**Shedu protein SduA C-terminal domain-containing protein (PA14_28770), Pseudomonas aeruginosa**

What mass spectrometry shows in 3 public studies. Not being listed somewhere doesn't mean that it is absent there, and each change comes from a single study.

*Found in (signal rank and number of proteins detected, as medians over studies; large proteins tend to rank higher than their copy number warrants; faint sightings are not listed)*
- cultured cells | #1800 of 2700 (2 studies)

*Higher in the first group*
- nutrient-replete growth vs 48 h nitrogen starvation, in Pseudomonas aeruginosa UCBPP-PA14 cells in MOPS minimal medium: 4.6x (n=4)

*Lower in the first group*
- miaA deletion vs wild type, in Pseudomonas aeruginosa PA14 cultures: 4.2x (n=3)